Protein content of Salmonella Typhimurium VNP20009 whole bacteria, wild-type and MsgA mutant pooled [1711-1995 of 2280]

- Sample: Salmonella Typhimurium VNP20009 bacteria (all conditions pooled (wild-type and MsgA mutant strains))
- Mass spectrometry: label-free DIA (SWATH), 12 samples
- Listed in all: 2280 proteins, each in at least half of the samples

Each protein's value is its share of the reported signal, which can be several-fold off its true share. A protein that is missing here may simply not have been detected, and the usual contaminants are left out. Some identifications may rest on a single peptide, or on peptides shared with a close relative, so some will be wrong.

Rank	Gene	Name	Share (ppm)	Seen in
1711	STM1060	Iron-sulfur protein	48	12/12
1712	sfsA	Sugar fermentation stimulation protein A	48	12/12
1713	STM3357	GntR family regulatory protein	48	12/12
1714	fliM	Flagellar motor switch protein FliM	48	12/12
1715	leuA	2-isopropylmalate synthase	47	12/12
1716	mutT	8-oxo-dGTP diphosphatase	47	12/12
1717	bcsE	Cyclic di-GMP binding protein BcsE	47	12/12
1718	smtA	tRNA 5-carboxymethoxyuridine methyltransferase	47	12/12
1719	waaJ	Lipopolysaccharide 1,2-glucosyltransferase	47	12/12
1720	dadX	Alanine racemase, catabolic	47	12/12
1721	purK	N5-carboxyaminoimidazole ribonucleotide synthase	47	12/12
1722	traT	TraT complement resistance protein	47	12/12
1723	slrB	PTS system glucitol/sorbitol-specific EIIA component	47	11/12
1724	coaE	Dephospho-CoA kinase	46	12/12
1725	ybbO	Oxidoreductase	46	12/12
1726	sufD	Iron-sulfur component of FhuF stability protein	46	11/12
1727	hypO	Hydrogenase-2 small chain	46	12/12
1728	STM0699	Cytoplasmic protein	46	12/12
1729	hypA	Hydrogenase maturation factor HypA	46	8/12
1730	hda	DnaA regulatory inactivator Hda	46	11/12
1731	aceB	Malate synthase	46	12/12
1732	lrhA	Probable HTH-type transcriptional regulator LrhA	46	12/12
1733	yqhC	AraC/XylS family transcriptional regulator	46	12/12
1734	STM1787	hydrogenase (acceptor)	46	12/12
1735	hisP	Histidine/lysine/arginine/ornithine transport ATP-binding protein HisP	45	12/12
1736	yeaR	Cytoplasmic protein	45	10/12
1737	ydiZ	Cytoplasmic protein	45	12/12
1738	nupC	Nucleoside permease	45	12/12
1739	mgtA	Magnesium-transporting ATPase, P-type 1	45	12/12
1740	flgE	Flagellar hook protein FlgE	45	12/12
1741	yjeF	Bifunctional NAD(P)H-hydrate repair enzyme	45	12/12
1742	bcsG	Cellulose biosynthesis protein BcsG	45	12/12
1743	yedI	Inner membrane protein	45	12/12
1744	birA	Bifunctional ligase/repressor BirA	45	12/12
1745	ygeA	Aspartate racemase	45	12/12
1746	yraL	Ribosomal RNA small subunit methyltransferase I	45	12/12
1747	yecC	ABC-type polar amino acid transport system	45	12/12
1748	nhaB	Na(+)/H(+) antiporter NhaB	44	12/12
1749	ydgT	Transcription modulator YdgT	44	11/12
1750	malT	HTH-type transcriptional regulator MalT	44	12/12
1751	STM2748	Transcriptional regulator	44	12/12
1752	yfcH	Sugar nucleotide epimerase	44	12/12
1753	sptP	Secreted effector protein SptP	44	12/12
1754	yihW	Glycerol-3-phosphate regulon repressor	44	12/12
1755	pat	Peptidyl-lysine N-acetyltransferase Pat	44	12/12
1756	ycjF	UPF0283 membrane protein YcjF	44	12/12
1757	arnT	Undecaprenyl phosphate-alpha-4-amino-4-deoxy-L-arabinose arabinosyl transferase	44	11/12
1758	yiiQ	Periplasmic protein	43	12/12
1759	STM1675	Short-chain alcohol dehydrogenase	43	12/12
1760	yqiA	Esterase	43	12/12
1761	STM3600	Sugar kinases	43	11/12
1762	glnG	DNA-binding transcriptional regulator NtrC	43	12/12
1763	oppD	Oligopeptide transport ATP-binding protein OppD	43	12/12
1764	entC	Isochorismate synthase EntC	43	11/12
1765	sapF	Peptide transport system ATP-binding protein SapF	43	11/12
1766	astD	N-succinylglutamate 5-semialdehyde dehydrogenase	43	11/12
1767	rffG	dTDP-glucose 4,6-dehydratase	43	12/12
1768	tdk	Thymidine kinase	43	12/12
1769	rseA	Anti-sigma-E factor RseA	43	12/12
1770	amiA	N-acetylmuramoyl-L-alanine amidase AmiA	43	12/12
1771	treF	Cytoplasmic trehalase	43	11/12
1772	pocR	Regulatory protein PocR	42	11/12
1773	anmK	Anhydro-N-acetylmuramic acid kinase	42	12/12
1774	ytfM	Translocation and assembly module subunit TamA	42	12/12
1775	fliS	Flagellar secretion chaperone FliS	42	12/12
1776	sfbA	ABC-type transport system ATPase component/cell division protein	42	11/12
1777	mdaB	NADPH:quinone oxidoreductase MdaB	42	12/12
1778	repA2	DNA replication	42	12/12
1779	spoU	tRNA (guanosine(18)-2'-O)-methyltransferase	42	12/12
1780	gntR	HTH-type transcriptional regulator GntR	42	12/12
1781	thrP	Threonine/serine transporter ThrP	42	10/12
1782	yhbV	Ubiquinone biosynthesis protein UbiV	42	11/12
1783	bcsC	Cellulose synthase operon protein C	42	12/12
1784	ruvA	Holliday junction branch migration complex subunit RuvA	41	12/12
1785	copA	Copper-exporting P-type ATPase	41	12/12
1786	patD	Gamma-aminobutyraldehyde dehydrogenase	41	12/12
1787	argD	Acetylornithine/succinyldiaminopimelate aminotransferase	41	12/12
1788	waaY	Lipopolysaccharide core heptose(II) kinase WaaY	41	11/12
1789	rsdB	Resolvase	41	12/12
1790	ycfS	Periplasmic protein	41	12/12
1791	rrmA	23S rRNA m1G745 methyltransferase	41	10/12
1792	nanT	Sialic acid transporter NanT	41	12/12
1793	tatE	Probable Sec-independent protein translocase protein TatE	41	8/12
1794	panE	2-dehydropantoate 2-reductase	41	12/12
1795	cutC	PF03932 family protein CutC	41	12/12
1796	fliG	Flagellar motor switch protein FliG	41	12/12
1797	yhdP	Protease	41	12/12
1798	STM2610	Gifsy-1 prophage protein	41	12/12
1799	rhlE	ATP-dependent RNA helicase RhlE	41	6/12
1800	hpaR	Homoprotocatechuate degradative operon repressor	40	12/12
1801	uvrC	UvrABC system protein C	40	12/12
1802	eutG	Probable alcohol dehydrogenase EutG	40	10/12
1803	yedP	Mannosyl-3-phosphoglycerate phosphatase	40	9/12
1804	STM1849	Inner membrane protein	40	12/12
1805	yhiN	Periplasmic protein	40	11/12
1806	yecD	Isochorismatase	40	11/12
1807	apaH	Bis(5'-nucleosyl)-tetraphosphatase, symmetrical	40	12/12
1808	ampD	1,6-anhydro-N-acetylmuramyl-L-alanine amidase AmpD	40	12/12
1809	rep	ATP-dependent DNA helicase Rep	40	12/12
1810	STM1009	Gifsy-1 prophage protein	40	12/12
1811	yigI	Medium/long-chain acyl-CoA thioesterase YigI	40	12/12
1812	yfjG	Oligoketide cyclase/lipid transport protein	40	12/12
1813	holA	DNA polymerase III subunit delta	40	12/12
1814	phoQ	Virulence sensor histidine kinase PhoQ	40	12/12
1815	rfc	O-antigen polymerase	40	12/12
1816	tag	DNA-3-methyladenine glycosylase I	39	10/12
1817	igaA	Intracellular growth attenuator protein IgaA	39	12/12
1818	pduG	Propanediol dehydratase-reactivating factor large subunit	39	12/12
1819	queC	7-cyano-7-deazaguanine synthase	39	12/12
1820	glnD	Bifunctional uridylyltransferase/uridylyl-removing enzyme	39	12/12
1821	fliB	Lysine-N-methylase	39	12/12
1822	uppS	Ditrans,polycis-undecaprenyl-diphosphate synthase ((2E,6E)-farnesyl-diphosphate specific)	39	12/12
1823	STM4449	CopG family helix-turn-helix protein	39	12/12
1824	ptrA	Protease 3	39	12/12
1825	ydcP	Collagenase	39	12/12
1826	yejM	Inner membrane protein YejM	39	12/12
1827	hycB	Formate hydrogenlyase subunit 2	39	8/12
1828	rsmF	Ribosomal RNA small subunit methyltransferase F	39	12/12
1829	mreC	Cell shape-determining protein MreC	39	12/12
1830	lldR	Transcriptional GntR family regulator for lct operon	39	12/12
1831	ilvN	Acetolactate synthase isozyme 1 small subunit	39	12/12
1832	yejG	Cytoplasmic protein	39	11/12
1833	STM1132	Sugar transport protein	39	12/12
1834	osmV	Osmoprotectant import ATP-binding protein OsmV	38	11/12
1835	yafD	UPF0294 protein YafD	38	12/12
1836	yqjC	Periplasmic protein	38	12/12
1837	yqjH	Transporter	38	12/12
1838	glnE	Bifunctional glutamine synthetase adenylyltransferase/adenylyl-removing enzyme	38	12/12
1839	yfhG	Transcriptional regulator of two-component regulator protein (EBP familiiy)	38	12/12
1840	yegH	UPF0053 protein YegH	38	12/12
1841	preA	NAD-dependent dihydropyrimidine dehydrogenase subunit PreA	38	12/12
1842	hemF	Oxygen-dependent coproporphyrinogen-III oxidase	38	12/12
1843	STM4489	Superfamily I DNA helicases	38	12/12
1844	ycgR	Flagellar brake protein YcgR	38	11/12
1845	dcuC	DcuC family, dicarboxylate transporter	38	9/12
1846	STM3785	GntR family regulatory protein	38	11/12
1847	STM0564	Oxidoreductase	38	11/12
1848	STM4042a	HTH cro/C1-type domain-containing protein	37	12/12
1849	flgL	Flagellar hook-associated protein 3	37	12/12
1850	tilS	tRNA(Ile)-lysidine synthase	37	12/12
1851	lamB	Maltoporin	37	11/12
1852	yedE	Probable transporter YedE	37	11/12
1853	STM1001	Leucine response regulator	37	12/12
1854	hnr	Regulator of RpoS	37	10/12
1855	yhhW	Quercetin 2,3-dioxygenase	37	12/12
1856	artJ	Arginine 3rd transport system	37	7/12
1857	tatD	3'-5' ssDNA/RNA exonuclease TatD	37	12/12
1858	nikR	Nickel-responsive regulator	37	12/12
1859	STM4068	HTH-type transcriptional repressor STM4068	37	12/12
1860	holE	DNA polymerase III, theta subunit	37	11/12
1861	dcm	Cytosine-specific methyltransferase	36	12/12
1862	ydfH	GntR family regulatory protein	36	12/12
1863	zntR	HTH-type transcriptional regulator ZntR	36	12/12
1864	cycA	APC family D-alanine/D-serine/glycine transport protein	36	12/12
1865	asnC	Regulatory protein AsnC	36	11/12
1866	yfhB	Phosphatidylglycerophosphatase C	36	11/12
1867	sipD	Cell invasion protein SipD	36	11/12
1868	pgsA	CDP-diacylglycerol--glycerol-3-phosphate 3-phosphatidyltransferase	36	11/12
1869	eutK	Bacterial microcompartment shell protein EutK	36	11/12
1870	recD	RecBCD enzyme subunit RecD	36	12/12
1871	aefA	Small-conductance mechanosensitive channel	35	12/12
1872	STM1638	SAM-dependent methyltransferase	35	12/12
1873	yiaC	Acetyltransferase	35	12/12
1874	ybdH	Glycerol dehydrogenase	35	11/12
1875	xni	Flap endonuclease Xni	35	10/12
1876	menE	2-succinylbenzoate--CoA ligase	35	11/12
1877	mig-14	Transcription activator	35	10/12
1878	envZ	Sensor histidine kinase EnvZ	35	12/12
1879	STM3773	NtrC family transcriptional regulator	35	12/12
1880	ravA	Regulatory ATPase RavA	35	12/12
1881	pncA	Nicotinamidase	35	9/12
1882	cheR	Chemotaxis protein methyltransferase	35	12/12
1883	prgK	Lipoprotein PrgK	35	11/12
1884	purN	Phosphoribosylglycinamide formyltransferase	35	12/12
1885	nuoL	NADH-quinone oxidoreductase subunit L	35	12/12
1886	rhmD	L-rhamnonate dehydratase	35	12/12
1887	dnaT	Replication restart protein DnaT	35	12/12
1888	mglA	Galactose/methyl galactoside import ATP-binding protein MglA	35	12/12
1889	yciM	Lipopolysaccharide assembly protein B	35	12/12
1890	uhpA	Transcriptional regulatory protein UhpA	34	12/12
1891	tolA	Tol protein, membrane spanning protein	34	12/12
1892	STM1128	Sodium/glucose cotransporter	34	12/12
1893	nudC	NAD-capped RNA hydrolase NudC	34	12/12
1894	ygbJ	L-threonate dehydrogenase	34	12/12
1895	STM1014	Gifsy-1 prophage protein	34	11/12
1896	otnK	3-oxo-tetronate kinase	34	12/12
1897	agaR	Aga operon transcriptional repressor	34	12/12
1898	ybbL	ABC-type sugar/spermidine/putrescine transport system, ATPase component	34	12/12
1899	prgH	Protein PrgH	34	10/12
1900	yegU	Glycohydrolase	34	12/12
1901	nadK	NAD kinase	34	12/12
1902	yhdE	dTTP/UTP pyrophosphatase	34	12/12
1903	yecS	L-cystine transport system permease protein TcyL	33	12/12
1904	ydcR	GntR family regulatory protein	33	11/12
1905	trpC	Tryptophan biosynthesis protein TrpCF	33	12/12
1906	cyaA	Adenylate cyclase	33	11/12
1907	hycH	Protein for processing of HycE	33	8/12
1908	yhhF	Ribosomal RNA small subunit methyltransferase D	33	12/12
1909	STM4529	Cytoplasmic protein	33	12/12
1910	STM3859	Shikimate	33	12/12
1911	dnaG	DNA primase	33	12/12
1912	yigQ	Periplasmic protein	33	12/12
1913	sctC1	SPI-1 type 3 secretion system secretin	33	9/12
1914	glgX	Glycogen debranching enzyme	33	12/12
1915	ompD	Outer membrane porin protein OmpD	33	12/12
1916	astA	Arginine N-succinyltransferase	33	11/12
1917	uhpT	Hexose-6-phosphate:phosphate antiporter	33	12/12
1918	hutH	Histidine ammonia-lyase	33	12/12
1919	ydeJ	Competence-damaged protein	32	10/12
1920	yciG	Cytoplasmic protein	32	8/12
1921	ybgJ	Carboxylase	32	12/12
1922	fliI	Flagellum-specific ATP synthase	32	11/12
1923	STM3156	Cytoplasmic protein	32	11/12
1924	ftsW	Probable peptidoglycan glycosyltransferase FtsW	32	12/12
1925	pspF	Transcription activator	32	12/12
1926	STM2633	Gifsy-1 prophage protein	32	12/12
1927	perM	PerM family permease	32	12/12
1928	yjgQ	Permease	32	12/12
1929	allC	Allantoate amidohydrolase	32	12/12
1930	yghB	Inner membrane protein YghB	32	11/12
1931	araC	Arabinose operon regulatory protein	32	12/12
1932	rhuM	Cytoplasmic protein	32	12/12
1933	yeaO	Cytoplasmic protein	32	12/12
1934	yaiI	UPF0178 protein YaiI	32	12/12
1935	yiaD	Outer membrane lipoprotein	32	12/12
1936	metE	5-methyltetrahydropteroyltriglutamate--homocysteine methyltransferase	31	11/12
1937	ychK	Phosphoesterase	31	12/12
1938	yqjK	Inner membrane protein	31	11/12
1939	ybdK	Putative glutamate--cysteine ligase 2	31	10/12
1940	STM2530	Anaerobic dimethylsulfoxide reductase	31	6/12
1941	dgkA	Diacylglycerol kinase	31	12/12
1942	yhcO	Cytoplasmic protein	31	12/12
1943	entA	2,3-dihydro-2,3-dihydroxybenzoate dehydrogenase	31	12/12
1944	azoR	FMN-dependent NADH:quinone oxidoreductase	31	9/12
1945	STM4494	ABC-type sugar/spermidine/putrescine transport systems, ATPase component	31	11/12
1946	malF	Maltose/maltodextrin transport system permease protein MalF	31	12/12
1947	nuoK	NADH-quinone oxidoreductase subunit K	31	10/12
1948	lysP	APC family lysine-specific permease	31	12/12
1949	ilvG	Acetolactate synthase	31	12/12
1950	zraR	Transcriptional regulatory protein ZraR	31	12/12
1951	STM3167	Diadenosine tetraphosphate (Ap4A) hydrolase	31	12/12
1952	yfeJ	Putative glutamine amidotransferase-like protein YfeJ	31	11/12
1953	STM4308	Component of anaerobic dehydrogenases	31	11/12
1954	ybbA	Uncharacterized ABC transporter ATP-binding protein YbbA	31	12/12
1955	adiC	Arginine/agmatine antiporter	31	12/12
1956	STM1131	Outer membrane protein	30	12/12
1957	cedA	Cell division activator CedA	30	12/12
1958	preT	NAD-dependent dihydropyrimidine dehydrogenase subunit PreT	30	12/12
1959	srfB	SsrAB activated protein	30	12/12
1960	dnaQ	DNA polymerase III subunit epsilon	30	12/12
1961	nhaA	Na(+)/H(+) antiporter NhaA	30	9/12
1962	yajR	MFS family transporter	30	11/12
1963	fhlA	Formate hydrogenlyase transcriptional activator	30	12/12
1964	ycbC	Envelope biogenesis factor ElyC	30	11/12
1965	yfiC	tRNA1(Val) (adenine(37)-N6)-methyltransferase	30	11/12
1966	fliD	Flagellar hook-associated protein 2	30	12/12
1967	yhfK	Inner membrane protein	30	10/12
1968	fepB	Ferric enterobactin-binding periplasmic protein FepB	30	12/12
1969	scsC	Suppression of copper sensitivity protein	30	8/12
1970	yggU	UPF0235 protein YggU	30	12/12
1971	STM1664	Transcriptional regulator	30	10/12
1972	entE	2,3-dihydroxybenzoate-AMP ligase	30	12/12
1973	STM3632	PQQ enzyme repeat protein	30	12/12
1974	gltP	Proton/glutamate-aspartate symporter	29	8/12
1975	lsrK	Autoinducer-2 kinase	29	11/12
1976	metC	Cystathionine beta-lyase	29	12/12
1977	ydiU	Protein nucleotidyltransferase YdiU	29	11/12
1978	hutI	Imidazolonepropionase	29	12/12
1979	glpF	Glycerol uptake facilitator protein	29	12/12
1980	STM4421	methylmalonate-semialdehyde dehydrogenase (CoA acylating)	29	11/12
1981	lldP	L-lactate permease	29	12/12
1982	mobA	Molybdenum cofactor guanylyltransferase	29	12/12
1983	STM4196	Cytoplasmic protein	29	10/12
1984	syd	Protein Syd	29	12/12
1985	ccmF	Cytochrome c-type biogenesis protein	29	10/12
1986	yfeC	Negative regulator	29	8/12
1987	yafJ	Glutamine amidotransferase	29	12/12
1988	yjcD	Xanthine/uracil permease family	28	12/12
1989	mutL	DNA mismatch repair protein MutL	28	11/12
1990	ligT	RNA 2',3'-cyclic phosphodiesterase	28	12/12
1991	putP	Sodium/proline symporter	28	12/12
1992	plsX	Phosphate acyltransferase	28	12/12
1993	ramR	Transcriptional regulator RamR	28	12/12
1994	STM1033	ATP-dependent Clp protease proteolytic subunit	28	9/12
1995	hybG	Hydrogenase maturation factor HybG	28	12/12